# Rattus norvegicus Gamma-soluble NSF attachment protein (Napg)

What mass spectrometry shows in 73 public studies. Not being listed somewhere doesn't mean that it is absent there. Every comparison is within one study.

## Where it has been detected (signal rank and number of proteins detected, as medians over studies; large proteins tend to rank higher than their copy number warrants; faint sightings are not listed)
frontal cortex  #160 of 5800 (2 studies, 55 to 270)
visual cortex  #160 of 1900 (1 study)
hippocampus  #280 of 4400 (9 studies, middle half 250 to 290)
medial amygdala  #320 of 4500 (1 study)
cerebellum molecular layer  #350 of 5100 (1 study)
medial prefrontal cortex  #340 of 4500 (1 study)
nucleus accumbens  #390 of 5900 (2 studies, 270 to 520)
cerebellar white matter  #390 of 4900 (1 study)
brain  #330 of 3300 (5 studies, 240 to 470)
neocortex  #360 of 3300 (1 study)
cerebral cortex  #410 of 3900 (1 study)
neurointermediate lobe of pituitary  #570 of 7400 (2 studies, 510 to 620)
spinal cord  #710 of 6700 (2 studies, 540 to 870)
spermatocytes  #780 of 4300 (1 study)
trigeminal ganglion  #890 of 4800 (1 study)
spinal dorsal horn  #570 of 1700 (1 study)
INS-1E cells  #1200 of 6300 (2 studies, 950 to 1500)
spermatids  #1000 of 4200 (1 study)
cortical neurons  #910 of 3300 (2 studies, 900 to 920)
kidney tubules  #1200 of 5900 (1 study)
kidney  #1400 of 6200 (4 studies, 1200 to 2200)
glomerulus  #1500 of 6200 (1 study)
lung  #1700 of 7600 (2 studies, 1400 to 2000)
cultured neuronal cells  #1600 of 6300 (1 study)
heart primordium  #1800 of 7200 (1 study)
INS-1 cells  #1500 of 5000 (1 study)
primitive heart tube  #1800 of 7100 (1 study)
R28 cells  #1400 of 4200 (1 study)
NR8383 cells  #1700 of 6000 (1 study)
heart left ventricle  #1300 of 3400 (3 studies, 720 to 1300)
urine  #960 of 1900 (1 study)
submandibular gland  #1600 of 4700 (1 study)
cardiomyocytes  #1800 of 4700 (2 studies, 1500 to 2000)
heart  #1800 of 4500 (6 studies, 1200 to 2200)
PC12 cells  #1700 of 3700 (2 studies, 1300 to 2000)
testis  #1900 of 4400 (2 studies, 1500 to 2300)
thymus  #1800 of 3800 (1 study)
bone marrow mesenchymal stromal cells  #2500 of 7300 (1 study)
liver  #1800 of 3700 (7 studies, 980 to 2200)
left atrium  #2300 of 5600 (1 study)
left ventricle  #2300 of 5400 (1 study)
prostate  #1900 of 3900 (1 study)
right ventricle  #2300 of 5300 (1 study)
right atrium  #2400 of 5700 (1 study)
Sertoli cells  #2300 of 4400 (1 study)
skeletal muscle  #2000 of 3400 (1 study)
atrial cardiomyocytes  #2500 of 4400 (1 study)
astrocytes  #2300 of 3700 (1 study)

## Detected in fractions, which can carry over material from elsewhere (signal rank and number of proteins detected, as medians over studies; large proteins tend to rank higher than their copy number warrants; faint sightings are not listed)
frontal cortex, synaptosomes  #230 of 6700 (1 study)
hippocampus, synaptoneurosomes  #190 of 3800 (1 study)
hippocampus, synaptosomes  #240 of 2100 (1 study)
striatum, membranes  #290 of 2400 (1 study)
right ventricle, mitochondria  #480 of 2500 (1 study)
brain, synaptic vesicles  #650 of 3200 (1 study)
INS-1E cells, membranes  #1500 of 9300 (1 study)
INS-1E cells, cytoplasm  #1500 of 6800 (1 study)
INS-1E cells, nucleus  #2400 of 9300 (1 study)

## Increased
membrane-enriched fraction of rat L6 myoblast cell line differentiated into myotubes; 3 days of differentiation vs undifferentiated myoblasts: 1.3x (n=3)
membrane-enriched fraction of rat L6 myoblast cell line differentiated into myotubes; 7-day myotubes vs undifferentiated myoblasts: 1.5x (n=3)

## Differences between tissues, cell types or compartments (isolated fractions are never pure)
Rattus norvegicus brain; synaptic vesicle fraction vs synaptosome fraction: 3x lower (n=3)
Rattus norvegicus; brain vs liver: 5x higher (n=3)
Rattus norvegicus INS-1E cells; nucleus vs total lysate: 2x lower (n=3)